# Protein content of manchettes isolated from rat testes with glass-bead enrichment (1 to 280 of 1681)

The manchette is a temporary skirt of microtubules that forms around the lower half of the spermatid nucleus during sperm development and helps shape the sperm head. It is thought to act as a track for moving proteins and vesicles within the spermatid (intra-manchette transport). Manchettes were released from rat seminiferous tubules in a detergent-containing, taxol-stabilised buffer and purified on a sucrose gradient. This preparation had an extra glass-bead filtration step to improve purity.

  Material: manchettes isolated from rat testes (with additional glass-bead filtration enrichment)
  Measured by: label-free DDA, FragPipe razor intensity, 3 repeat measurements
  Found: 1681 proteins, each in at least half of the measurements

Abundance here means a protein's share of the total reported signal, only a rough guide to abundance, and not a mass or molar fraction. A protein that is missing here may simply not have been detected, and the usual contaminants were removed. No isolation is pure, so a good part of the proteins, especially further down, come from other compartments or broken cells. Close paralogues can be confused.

Tubb4b (Tubulin beta-4B chain): 51000 ppm, annotated in: cytoplasm and cytoskeleton; Tuba3a (Tubulin alpha-3 chain): 45000 ppm, annotated in: cytoplasm and cytoskeleton; Tuba8 (Tubulin alpha-8 chain): 42000 ppm, annotated in: cytoplasm and cytoskeleton; Actb (Actin, cytoplasmic 1): 35000 ppm, annotated in: cytoplasm and cytoskeleton; Akap4 (A-kinase anchor protein 4): 34000 ppm, annotated in: cell projection and cilium; H4c2 (Histone H4): 25000 ppm, annotated in: nucleus and chromosome; H2ac18 (Histone H2A type 2-A): 23000 ppm, annotated in: nucleus and chromosome; Gstm5 (Glutathione S-transferase Mu 5): 22000 ppm, annotated in: cytoplasm; H3-3b (Histone H3.3): 22000 ppm, annotated in: nucleus and chromosome; Vim (Vimentin): 21000 ppm, annotated in: cytoplasm and cytoskeleton; Q00715 (Histone H2B type 1): 20000 ppm, annotated in: nucleus and chromosome; Odf2 (Outer dense fiber protein 2): 17000 ppm, annotated in: cytoplasm and cytoskeleton; Acta2 (Actin, aortic smooth muscle): 17000 ppm, annotated in: cytoplasm and cytoskeleton; H2az1 (Histone H2A.Z): 16000 ppm, annotated in: nucleus and chromosome; H1-4 (Histone H1.4): 14000 ppm, annotated in: nucleus and chromosome; Eef1a1 (Elongation factor 1-alpha 1): 11000 ppm, annotated in: cytoplasm and nucleus; Hspa2 (Heat shock-related 70 kDa protein 2): 11000 ppm, annotated in: cytoplasm and cytoskeleton; Eef1g (Elongation factor 1-gamma): 11000 ppm; Vdac3 (Non-selective voltage-gated ion channel VDAC3): 11000 ppm, annotated in: mitochondrion and membrane; Pebp1 (Phosphatidylethanolamine-binding protein 1): 9900 ppm, annotated in: cytoplasm and membrane; Cox4i1 (Cytochrome c oxidase subunit 4 isoform 1, mitochondrial): 9800 ppm, annotated in: mitochondrion; Kif27 (Kinesin-like protein KIF27): 9600 ppm, annotated in: cytoplasm and cytoskeleton; Cby2 (Protein chibby homolog 2): 9500 ppm; Crnkl1 (Crooked neck-like protein 1): 8600 ppm, annotated in: nucleus; Mt-co2 (Cytochrome c oxidase subunit 2): 8200 ppm, annotated in: mitochondrion.
Vdac2 (Non-selective voltage-gated ion channel VDAC2): 7900 ppm, annotated in: mitochondrion and membrane; Calm1 (Calmodulin-1): 7100 ppm, annotated in: cytoplasm and cytoskeleton; Hnrnpa2b1 (Heterogeneous nuclear ribonucleoproteins A2/B1): 7000 ppm, annotated in: nucleus and cytoplasm; H2bc1 (Histone H2B type 1-A): 6800 ppm, annotated in: nucleus and chromosome; Cox5a (Cytochrome c oxidase subunit 5A, mitochondrial): 6500 ppm, annotated in: mitochondrion; Hnrnpa3 (Heterogeneous nuclear ribonucleoprotein A3): 6300 ppm, annotated in: nucleus; Cox6a1 (Cytochrome c oxidase subunit 6A1, mitochondrial): 6300 ppm, annotated in: mitochondrion; Hnrnpm (Heterogeneous nuclear ribonucleoprotein M): 6100 ppm, annotated in: nucleus; Vapa (Vesicle-associated membrane protein-associated protein A): 5400 ppm, annotated in: endoplasmic reticulum and cell membrane; Espn (Espin): 5300 ppm, annotated in: cytoplasm and cytoskeleton; Glb1l3 (Beta-galactosidase-1-like protein 3): 4900 ppm; Ropn1 (Ropporin-1): 4900 ppm, annotated in: cell projection and cilium; Nmes1 (Normal mucosa of esophagus-specific gene 1 protein): 4600 ppm, annotated in: nucleus; Cox5b (Cytochrome c oxidase subunit 5B, mitochondrial): 4300 ppm, annotated in: mitochondrion; Spata6 (Spermatogenesis-associated protein 6): 3900 ppm, annotated in: secreted and cell projection; Fabp9 (Fatty acid-binding protein 9): 3700 ppm, annotated in: cytoplasm; Psip1 (PC4 and SFRS1-interacting protein): 3500 ppm, annotated in: nucleus; Hsp90b1 (Endoplasmin): 3500 ppm, annotated in: endoplasmic reticulum and sarcoplasmic reticulum lumen; Tex101 (Testis-expressed protein 101): 3300 ppm, annotated in: cell membrane and membrane raft; Cox6c2 (Cytochrome c oxidase subunit 6C-2): 3200 ppm, annotated in: mitochondrion; H1-0 (Histone H1.0): 3200 ppm, annotated in: nucleus and chromosome; H1-6 (Histone H1t): 3200 ppm, annotated in: nucleus and chromosome; Lmna (Prelamin-A/C): 3100 ppm, annotated in: nucleus and nucleoplasm; Hspa1l (Heat shock 70 kDa protein 1-like): 3000 ppm; Dynll1 (Dynein light chain 1, cytoplasmic): 2900 ppm, annotated in: cytoplasm and cytoskeleton.
Immt (MICOS complex subunit Mic60): 2900 ppm, annotated in: mitochondrion; Tuba1a (Tubulin alpha-1A chain): 2900 ppm, annotated in: cytoplasm and cytoskeleton; Hsd17b3 (17-beta-hydroxysteroid dehydrogenase type 3): 2800 ppm, annotated in: endoplasmic reticulum; Pdia3 (Protein disulfide-isomerase A3): 2700 ppm, annotated in: endoplasmic reticulum and melanosome; Dpep3 (Dipeptidase 3): 2700 ppm, annotated in: membrane; Pgk1 (Phosphoglycerate kinase 1): 2600 ppm, annotated in: cytoplasm and cytosol; Tpi1 (Triosephosphate isomerase): 2600 ppm, annotated in: cytoplasm; Erlin2 (Erlin-2): 2500 ppm, annotated in: endoplasmic reticulum; Gapdhs (Glyceraldehyde-3-phosphate dehydrogenase, testis-specific): 2500 ppm, annotated in: cytoplasm; Tubb5 (Tubulin beta-5 chain): 2500 ppm, annotated in: cytoplasm and cytoskeleton; Kif2c (Kinesin-like protein KIF2C): 2500 ppm, annotated in: cytoplasm and cytoskeleton; Rplp2 (Large ribosomal subunit protein P2): 2500 ppm; Hnrnpl (Heterogeneous nuclear ribonucleoprotein L): 2500 ppm, annotated in: nucleus and nucleoplasm; Calr (Calreticulin): 2400 ppm, annotated in: endoplasmic reticulum and cytoplasm; Macroh2a1 (Core histone macro-H2A.1): 2400 ppm, annotated in: nucleus and chromosome; Spaca9 (Sperm acrosome-associated protein 9): 2400 ppm, annotated in: cytoplasm and cytoplasmic vesicle; Matr3 (Matrin-3): 2400 ppm, annotated in: nucleus; Spmip4 (Sperm-associated microtubule inner protein 4): 2300 ppm, annotated in: cytoplasm and cytoskeleton; H1-1 (Histone H1.1): 2200 ppm, annotated in: nucleus and chromosome; Samm50 (Sorting and assembly machinery component 50 homolog): 2000 ppm, annotated in: mitochondrion and cytoplasm; Gnb2 (Guanine nucleotide-binding protein G(I)/G(S)/G(T) subunit beta-2): 2000 ppm, annotated in: cytoplasm and perinuclear region; Ywhaz (14-3-3 protein zeta/delta): 1900 ppm, annotated in: cytoplasm and melanosome; Rpl18 (Large ribosomal subunit protein eL18): 1900 ppm, annotated in: cytoplasm and cytosol; Gpx4 (Phospholipid hydroperoxide glutathione peroxidase): 1900 ppm, annotated in: nucleus and nucleolus; Tubb3 (Tubulin beta-3 chain): 1900 ppm, annotated in: cytoplasm and cytoskeleton.
Hsp90aa1 (Heat shock protein HSP 90-alpha): 1900 ppm, annotated in: nucleus and cytoplasm; Ccin (Calicin): 1800 ppm, annotated in: cytoplasm and cytoskeleton; Rab2a (Ras-related protein Rab-2A): 1800 ppm, annotated in: endoplasmic reticulum and melanosome; Atp2a2 (Sarcoplasmic/endoplasmic reticulum calcium ATPase 2): 1800 ppm, annotated in: endoplasmic reticulum and sarcoplasmic reticulum membrane; Hnrnpc (Heterogeneous nuclear ribonucleoprotein C): 1700 ppm, annotated in: nucleus; Rpl10a (Large ribosomal subunit protein uL1): 1700 ppm, annotated in: cytoplasm; Git1 (ARF GTPase-activating protein GIT1): 1700 ppm, annotated in: cytoplasm and synapse; Acsbg1 (Long-chain-fatty-acid--CoA ligase ACSBG1): 1700 ppm, annotated in: cytoplasm and cytoplasmic vesicle; Spata20 (Spermatogenesis-associated protein 20): 1700 ppm, annotated in: secreted; Pdilt (Protein disulfide-isomerase-like protein of the testis): 1700 ppm, annotated in: endoplasmic reticulum; Hnrnpd (Heterogeneous nuclear ribonucleoprotein D0): 1700 ppm, annotated in: nucleus and cytoplasm; Hnrnpu (Heterogeneous nuclear ribonucleoprotein U): 1700 ppm, annotated in: nucleus and chromosome; Vars1 (Valine--tRNA ligase): 1700 ppm; Slc25a5 (ADP/ATP translocase 2): 1600 ppm, annotated in: mitochondrion and membrane; Actr1a (Alpha-centractin): 1600 ppm, annotated in: cytoplasm and cytoskeleton; Spata18 (Mitochondria-eating protein): 1600 ppm, annotated in: cytoplasm and cytosol; Mgat4d (Alpha-1,3-mannosyl-glycoprotein 4-beta-N-acetylglucosaminyltransferase-like protein MGAT4D): 1600 ppm, annotated in: Golgi and endoplasmic reticulum; Cimip2a (Ciliary microtubule inner protein 2A): 1500 ppm, annotated in: cytoplasm and cytoskeleton; Map2 (Microtubule-associated protein 2): 1500 ppm, annotated in: cytoplasm and cytoskeleton; Kif2a (Kinesin-like protein KIF2A): 1400 ppm, annotated in: cytoplasm and cytoskeleton; Lmnb1 (Lamin-B1): 1400 ppm, annotated in: nucleus; Hnrnpf (Heterogeneous nuclear ribonucleoprotein F): 1400 ppm, annotated in: nucleus and nucleoplasm; Rpl17 (Large ribosomal subunit protein uL22): 1400 ppm, annotated in: cytoplasm; Cdc42bpb (Serine/threonine-protein kinase MRCK beta): 1300 ppm, annotated in: cytoplasm and cell membrane; Dync1h1 (Cytoplasmic dynein 1 heavy chain 1): 1300 ppm, annotated in: cytoplasm and cytoskeleton.
Capzb (F-actin-capping protein subunit beta): 1300 ppm, annotated in: cytoplasm and cytoskeleton; Rbmxrtl (RNA-binding motif protein, X chromosome retrogene-like): 1300 ppm, annotated in: nucleus; Hspa8 (Heat shock cognate 71 kDa protein): 1300 ppm, annotated in: cytoplasm and melanosome; Tekt3 (Tektin-3): 1300 ppm, annotated in: cytoplasm and cytoskeleton; Hnrnpa1 (Heterogeneous nuclear ribonucleoprotein A1): 1300 ppm, annotated in: nucleus and cytoplasm; Rpn2 (Dolichyl-diphosphooligosaccharide--protein glycosyltransferase subunit 2): 1300 ppm, annotated in: endoplasmic reticulum; Rpn1 (Dolichyl-diphosphooligosaccharide--protein glycosyltransferase subunit 1): 1300 ppm, annotated in: endoplasmic reticulum; Slmap (Sarcolemmal membrane-associated protein): 1300 ppm, annotated in: cell membrane and sarcolemma; Tecr (Very-long-chain enoyl-CoA reductase): 1300 ppm, annotated in: endoplasmic reticulum; Rpl7a (Large ribosomal subunit protein eL8): 1300 ppm, annotated in: cytoplasm; Rpl23a (Large ribosomal subunit protein uL23): 1300 ppm, annotated in: cytoplasm and nucleus; Actl7a (Actin-like protein 7A): 1200 ppm, annotated in: cytoplasm and cytoskeleton; Rplp0 (Large ribosomal subunit protein uL10): 1200 ppm, annotated in: nucleus and cytoplasm; Ddost (Dolichyl-diphosphooligosaccharide--protein glycosyltransferase 48 kDa subunit): 1200 ppm, annotated in: endoplasmic reticulum; Rpl14 (Large ribosomal subunit protein eL14): 1200 ppm, annotated in: cytoplasm; H1-9 (Histone H1.9): 1200 ppm, annotated in: nucleus and chromosome; Asrgl1 (Isoaspartyl peptidase/L-asparaginase): 1200 ppm, annotated in: cytoplasm; Arhgef6 (Rho guanine nucleotide exchange factor 6): 1200 ppm, annotated in: cell projection and lamellipodium; Dctn2 (Dynactin subunit 2): 1200 ppm, annotated in: cytoplasm and cytoskeleton; Sptan1 (Spectrin alpha chain, non-erythrocytic 1): 1200 ppm, annotated in: cytoplasm and cytoskeleton; Banf1 (Barrier-to-autointegration factor): 1200 ppm, annotated in: nucleus and chromosome; Rpl13 (Large ribosomal subunit protein eL13): 1200 ppm, annotated in: cytoplasm; Tuba1c (Tubulin alpha-1C chain): 1200 ppm, annotated in: cytoplasm and cytoskeleton; Ybx3 (Y-box-binding protein 3): 1200 ppm, annotated in: cytoplasm and nucleus; Capza3 (F-actin-capping protein subunit alpha-3): 1200 ppm, annotated in: cytoplasm and cytoskeleton.
Ldhc (L-lactate dehydrogenase C chain): 1100 ppm, annotated in: cytoplasm; Rpl27 (Large ribosomal subunit protein eL27): 1100 ppm, annotated in: cytoplasm and cytosol; Rpl11 (Large ribosomal subunit protein uL5): 1100 ppm, annotated in: nucleus and nucleolus; Parp1 (Poly [ADP-ribose] polymerase 1): 1100 ppm, annotated in: chromosome and nucleus; Cep55 (Centrosomal protein of 55 kDa): 1100 ppm, annotated in: cytoplasm and cytoskeleton; Tsks (Testis-specific serine kinase substrate): 1100 ppm, annotated in: cytoplasm and cytoskeleton; Rpl6 (Large ribosomal subunit protein eL6): 1100 ppm, annotated in: cytoplasm and cytosol; Cisd1 (CDGSH iron-sulfur domain-containing protein 1): 1000 ppm, annotated in: mitochondrion; Eef1d (Elongation factor 1-delta): 1000 ppm, annotated in: nucleus; Rcn2 (Reticulocalbin-2): 1000 ppm, annotated in: endoplasmic reticulum; Lpp (Lipoma-preferred partner homolog): 1000 ppm, annotated in: nucleus and cytoplasm; Saxo4 (Stabilizer of axonemal microtubules 4): 1000 ppm, annotated in: cell projection and cilium; Rpl13a (Large ribosomal subunit protein uL13): 1000 ppm, annotated in: cytoplasm; Tjp1 (Tight junction protein ZO-1): 1000 ppm, annotated in: cell membrane and cell junction; Rpl7 (Large ribosomal subunit protein uL30): 1000 ppm, annotated in: cytoplasm; Ldha (L-lactate dehydrogenase A chain): 1000 ppm, annotated in: cytoplasm; Ptbp1 (Polypyrimidine tract-binding protein 1): 1000 ppm, annotated in: nucleus; Basp1 (Brain acid soluble protein 1): 1000 ppm, annotated in: cell membrane and cell projection; Rps7 (Small ribosomal subunit protein eS7): 970 ppm, annotated in: cytoplasm and cytoskeleton; Rpl8 (Large ribosomal subunit protein uL2): 970 ppm, annotated in: cytoplasm; Cct2 (T-complex protein 1 subunit beta): 950 ppm, annotated in: cytoplasm; Vdac1 (Non-selective voltage-gated ion channel VDAC1): 940 ppm, annotated in: mitochondrion and cell membrane; Baiap2 (BAR/IMD domain-containing adapter protein 2): 940 ppm, annotated in: cytoplasm and membrane; Rps15a (Small ribosomal subunit protein uS8): 940 ppm, annotated in: cytoplasm and nucleus; Elavl1 (ELAV-like protein 1): 940 ppm, annotated in: cytoplasm and nucleus.
Prpf6 (Pre-mRNA-processing factor 6): 930 ppm, annotated in: nucleus and nucleoplasm; Ghitm (Growth hormone-inducible transmembrane protein): 930 ppm, annotated in: mitochondrion; Rpl3 (Large ribosomal subunit protein uL3): 920 ppm, annotated in: nucleus and nucleolus; Tor1aip1 (Torsin-1A-interacting protein 1): 920 ppm, annotated in: nucleus; Rpl21 (Large ribosomal subunit protein eL21): 920 ppm, annotated in: cytoplasm and cytosol; Garin3 (Golgi-associated RAB2B interactor protein 3): 910 ppm, annotated in: Golgi and nucleus; Rbbp7 (Histone-binding protein RBBP7): 910 ppm, annotated in: nucleus; Cirbp (Cold-inducible RNA-binding protein): 900 ppm, annotated in: nucleus and nucleoplasm; Plec (Plectin): 900 ppm, annotated in: cytoplasm and cytoskeleton; Hspa5 (Endoplasmic reticulum chaperone BiP): 870 ppm, annotated in: endoplasmic reticulum and melanosome; Chchd6 (MICOS complex subunit Mic25): 870 ppm, annotated in: mitochondrion; Atp5f1a (ATP synthase F(1) complex subunit alpha, mitochondrial): 870 ppm, annotated in: mitochondrion and cell membrane; Rpl15 (Large ribosomal subunit protein eL15): 860 ppm, annotated in: cytoplasm; Cox6b2 (Cytochrome c oxidase subunit 6B2): 850 ppm, annotated in: mitochondrion; Marchf10 (Probable E3 ubiquitin-protein ligase MARCHF10): 840 ppm; Hmga1 (High mobility group protein HMG-I/HMG-Y): 840 ppm, annotated in: nucleus and chromosome; Hadha (Trifunctional enzyme subunit alpha, mitochondrial): 840 ppm, annotated in: mitochondrion; Hnrnpk (Heterogeneous nuclear ribonucleoprotein K): 830 ppm, annotated in: cytoplasm and nucleus; Fth1 (Ferritin heavy chain): 830 ppm, annotated in: cytoplasm and lysosome; Znf22 (Zinc finger protein 22): 810 ppm, annotated in: nucleus; Rpl31 (Large ribosomal subunit protein eL31): 810 ppm, annotated in: cytoplasm; Aqp7 (Aquaporin-7): 800 ppm, annotated in: cell membrane and cytoplasmic vesicle membrane; Abcd3 (ATP-binding cassette sub-family D member 3): 800 ppm, annotated in: peroxisome; Hnrnph1 (Heterogeneous nuclear ribonucleoprotein H): 800 ppm, annotated in: nucleus and nucleoplasm; Khdrbs1 (KH domain-containing, RNA-binding, signal transduction-associated protein 1): 790 ppm, annotated in: nucleus and cytoplasm.
Rpl9 (Large ribosomal subunit protein uL6): 790 ppm, annotated in: cytoplasm; Npm1 (Nucleophosmin): 790 ppm, annotated in: nucleus and nucleolus; Oxct2a (Succinyl-CoA:3-ketoacid coenzyme A transferase 2A, mitochondrial): 790 ppm, annotated in: mitochondrion; Atp5f1b (ATP synthase F(1) complex catalytic subunit beta, mitochondrial): 780 ppm, annotated in: mitochondrion; Rpl35 (Large ribosomal subunit protein uL29): 760 ppm, annotated in: cytoplasm; Rpl12 (Large ribosomal subunit protein uL11): 760 ppm, annotated in: cytoplasm; Hnrnpdl (Heterogeneous nuclear ribonucleoprotein D-like): 750 ppm, annotated in: nucleus and cytoplasm; Tekt2 (Tektin-2): 750 ppm, annotated in: cytoplasm and cytoskeleton; Rps4x (Small ribosomal subunit protein eS4): 740 ppm, annotated in: cytoplasm and nucleus; Rps9 (Small ribosomal subunit protein uS4): 740 ppm, annotated in: cytoplasm and nucleus; Rps2 (Small ribosomal subunit protein uS5): 740 ppm, annotated in: cytoplasm and nucleus; Csnk2b (Casein kinase II subunit beta): 720 ppm, annotated in: nucleus; Dnaja2 (DnaJ homolog subfamily A member 2): 720 ppm, annotated in: membrane; Rps18 (Small ribosomal subunit protein uS13): 720 ppm, annotated in: cytoplasm; Rps8 (Small ribosomal subunit protein eS8): 710 ppm, annotated in: cytoplasm and membrane; Rpl23 (Large ribosomal subunit protein uL14): 710 ppm, annotated in: cytoplasm; Rplp1 (Large ribosomal subunit protein P1): 700 ppm; Rpl5 (Large ribosomal subunit protein uL18): 700 ppm, annotated in: cytoplasm and nucleus; Rps3 (Small ribosomal subunit protein uS3): 690 ppm, annotated in: cytoplasm and nucleus; Rps13 (Small ribosomal subunit protein uS15): 690 ppm, annotated in: cytoplasm and nucleus; Clip1 (CAP-Gly domain-containing linker protein 1): 690 ppm, annotated in: cytoplasm and cytoskeleton; Chdh (Choline dehydrogenase, mitochondrial): 690 ppm, annotated in: mitochondrion; Tmpo (Lamina-associated polypeptide 2, isoform beta): 690 ppm, annotated in: nucleus and chromosome; Tex14 (Inactive serine/threonine-protein kinase TEX14): 680 ppm, annotated in: cytoplasm and midbody; Pdhb (Pyruvate dehydrogenase E1 component subunit beta, mitochondrial): 680 ppm, annotated in: mitochondrion.
Sdf4 (45 kDa calcium-binding protein): 680 ppm, annotated in: Golgi; Spata19 (Spermatogenesis-associated protein 19, mitochondrial): 680 ppm, annotated in: mitochondrion and cell projection; Rps16 (Small ribosomal subunit protein uS9): 680 ppm, annotated in: cytoplasm and nucleus; Prpf19 (Pre-mRNA-processing factor 19): 670 ppm, annotated in: nucleus and nucleoplasm; Tekt4 (Tektin-4): 670 ppm, annotated in: cytoplasm and cytoskeleton; Rpl4 (Large ribosomal subunit protein uL4): 660 ppm, annotated in: cytoplasm; Gfap (Glial fibrillary acidic protein): 660 ppm, annotated in: cytoplasm; Atad3a (ATPase family AAA domain-containing protein 3A): 660 ppm, annotated in: mitochondrion; Ddx1 (ATP-dependent RNA helicase DDX1): 650 ppm, annotated in: nucleus and cytoplasm; Dnai1 (Dynein axonemal intermediate chain 1): 650 ppm, annotated in: cytoplasm and cytoskeleton; Myl6 (Myosin light polypeptide 6): 650 ppm; Rps20 (Small ribosomal subunit protein uS10): 650 ppm, annotated in: cytoplasm; Dnaja1 (DnaJ homolog subfamily A member 1): 650 ppm, annotated in: membrane and cytoplasm; Ap2b1 (AP-2 complex subunit beta): 650 ppm, annotated in: cell membrane and membrane; Prkaca (cAMP-dependent protein kinase catalytic subunit alpha): 640 ppm, annotated in: cytoplasm and cell membrane; Rpl26 (Large ribosomal subunit protein uL24): 640 ppm, annotated in: cytoplasm; Prkar1a (cAMP-dependent protein kinase type I-alpha regulatory subunit): 640 ppm, annotated in: cell membrane; H1-7 (Testis-specific H1 histone): 640 ppm, annotated in: nucleus and chromosome; H1-5 (Histone H1.5): 630 ppm, annotated in: nucleus and chromosome; Rps27l (Small ribosomal subunit protein eS27-like): 630 ppm; Uqcrc2 (Cytochrome b-c1 complex subunit 2, mitochondrial): 630 ppm, annotated in: mitochondrion; Rab11fip1 (Rab11 family-interacting protein 1): 620 ppm, annotated in: recycling endosome and cytoplasmic vesicle; Hyou1 (Hypoxia up-regulated protein 1): 620 ppm, annotated in: endoplasmic reticulum; Actl7b (Actin-like protein 7B): 620 ppm, annotated in: cytoplasm and cytoskeleton; Cct3 (T-complex protein 1 subunit gamma): 620 ppm, annotated in: cytoplasm.
Ilf2 (Interleukin enhancer-binding factor 2): 620 ppm, annotated in: nucleus and nucleolus; Canx (Calnexin): 620 ppm, annotated in: endoplasmic reticulum and mitochondrion; Kif1a (Kinesin-like protein KIF1A): 620 ppm, annotated in: cytoplasm and cytoskeleton; Capza1 (F-actin-capping protein subunit alpha-1): 610 ppm, annotated in: cytoplasm and cytoskeleton; Rps6 (Small ribosomal subunit protein eS6): 610 ppm, annotated in: cytoplasm and nucleus; Deup1 (Deuterosome assembly protein 1): 610 ppm, annotated in: cytoplasm; Myo5a (Unconventional myosin-Va): 610 ppm; Ppp4r1 (Serine/threonine-protein phosphatase 4 regulatory subunit 1): 600 ppm; Ppp1cc (Serine/threonine-protein phosphatase PP1-gamma catalytic subunit): 590 ppm, annotated in: cytoplasm and nucleus; Allc (Probable inactive allantoicase): 580 ppm; Hadhb (Trifunctional enzyme subunit beta, mitochondrial): 580 ppm, annotated in: mitochondrion and endoplasmic reticulum; Ap2m1 (AP-2 complex subunit mu): 580 ppm, annotated in: cell membrane and membrane; Kif2b (Kinesin-like protein KIF2B): 570 ppm, annotated in: cytoplasm and cytoskeleton; Hp1bp3 (Heterochromatin protein 1-binding protein 3): 570 ppm, annotated in: nucleus and chromosome; Dync1i2 (Cytoplasmic dynein 1 intermediate chain 2): 560 ppm, annotated in: cytoplasm and cytoskeleton; Ilf3 (Interleukin enhancer-binding factor 3): 560 ppm, annotated in: nucleus and nucleolus; Rpl38 (Large ribosomal subunit protein eL38): 550 ppm, annotated in: cytoplasm; Rab1A (Ras-related protein Rab-1A): 550 ppm, annotated in: Golgi and endoplasmic reticulum; Dync1li2 (Cytoplasmic dynein 1 light intermediate chain 2): 550 ppm, annotated in: cytoplasm and cytoskeleton; Glul (Glutamine synthetase): 540 ppm, annotated in: cytoplasm and cytosol; Crat (Carnitine O-acetyltransferase): 540 ppm, annotated in: endoplasmic reticulum and peroxisome; Mapre3 (Microtubule-associated protein RP/EB family member 3): 540 ppm, annotated in: cytoplasm and cytoskeleton; Tpm1 (Tropomyosin alpha-1 chain): 540 ppm, annotated in: cytoplasm and cytoskeleton; Cd59 (CD59 glycoprotein): 540 ppm, annotated in: cell membrane and secreted; Dnajb6 (DnaJ homolog subfamily B member 6): 530 ppm, annotated in: cytoplasm and perinuclear region.
Clu (Clusterin): 530 ppm, annotated in: secreted and nucleus; Eif4a3 (Eukaryotic initiation factor 4A-III): 520 ppm, annotated in: nucleus and cytoplasm; Spam1 (Hyaluronidase PH-20): 520 ppm, annotated in: cell membrane; Lrrc59 (Leucine-rich repeat-containing protein 59): 520 ppm, annotated in: microsome membrane and endoplasmic reticulum; Rps3a (Small ribosomal subunit protein eS1): 520 ppm, annotated in: cytoplasm and nucleus; Cct4 (T-complex protein 1 subunit delta): 520 ppm, annotated in: cytoplasm and melanosome; Rtcb (RNA-splicing ligase RtcB homolog): 520 ppm, annotated in: nucleus and cytoplasm; Pafah1b1 (Platelet-activating factor acetylhydrolase IB subunit alpha): 510 ppm, annotated in: cytoplasm and cytoskeleton; Myh10 (Myosin-10): 510 ppm, annotated in: cell projection and lamellipodium; Cltc (Clathrin heavy chain 1): 510 ppm, annotated in: cytoplasmic vesicle membrane and membrane; Syncrip (Heterogeneous nuclear ribonucleoprotein Q): 510 ppm, annotated in: nucleus and nucleoplasm; Rpl24 (Large ribosomal subunit protein eL24): 500 ppm, annotated in: cytoplasm; Vcp (Transitional endoplasmic reticulum ATPase): 500 ppm, annotated in: cytoplasm and cytosol; Pabpc1 (Polyadenylate-binding protein 1): 500 ppm, annotated in: cytoplasm and stress granule; Adam2 (Disintegrin and metalloproteinase domain-containing protein 2): 490 ppm, annotated in: membrane; Ptbp2 (Polypyrimidine tract-binding protein 2): 490 ppm, annotated in: nucleus; Pkm (Pyruvate kinase PKM): 490 ppm, annotated in: cytoplasm and nucleus; Rpl19 (Large ribosomal subunit protein eL19): 480 ppm, annotated in: cytoplasm; Aldoa (Fructose-bisphosphate aldolase A): 480 ppm, annotated in: cytoplasm and myofibril; Rps17 (Small ribosomal subunit protein eS17): 480 ppm, annotated in: cytoplasm and nucleus; Bag5 (BAG family molecular chaperone regulator 5): 480 ppm; Tkfc (Triokinase/FMN cyclase): 480 ppm; Rnps1 (RNA-binding protein with serine-rich domain 1): 470 ppm, annotated in: nucleus and cytoplasm; Ccdc39 (Coiled-coil domain-containing protein 39): 470 ppm, annotated in: cytoplasm and cytoskeleton; Mecp2 (Methyl-CpG-binding protein 2): 470 ppm, annotated in: nucleus.
Ncl (Nucleolin): 470 ppm, annotated in: nucleus and nucleolus; Ptpmt1 (Phosphatidylglycerophosphatase and protein-tyrosine phosphatase 1): 470 ppm, annotated in: mitochondrion; Map4 (Microtubule-associated protein 4): 470 ppm, annotated in: cytoplasm and cytoskeleton; Dlat (Dihydrolipoyllysine-residue acetyltransferase component of pyruvate dehydrogenase complex, mitochondrial): 460 ppm, annotated in: mitochondrion; Ndufs1 (NADH-ubiquinone oxidoreductase 75 kDa subunit, mitochondrial): 460 ppm, annotated in: mitochondrion.

Tubulin chains and cytoplasmic actin lead the list, in line with a microtubule scaffold that also contains actin filaments; the actin-bundling protein espin and the kinesin KIF27, which sits at the perinuclear ring, rank high. Histones, mitochondrial respiratory proteins and sperm-tail proteins such as AKAP4 and ODF2 are also abundant. This shows that the isolate still carries nuclear, mitochondrial and flagellar material from developing spermatids. The three replicates are equal portions of one manchette preparation, so they reflect technical rather than biological variation.